## Choline O-acetyltransferase (Chat), Rattus norvegicus

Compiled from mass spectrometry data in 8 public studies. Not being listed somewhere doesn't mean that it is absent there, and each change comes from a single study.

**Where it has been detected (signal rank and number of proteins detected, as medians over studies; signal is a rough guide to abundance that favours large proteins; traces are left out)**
• trigeminal ganglion; #2100 of 4800 (1 study)
• lateral septum; #2300 of 3800 (1 study)
• spinal cord; #3000 of 6200 (3 studies, 1800 to 3900)
• frontal cortex; #3600 of 6700 (1 study)
• hippocampus; #5300 of 8900 (2 studies, 5100 to 5400)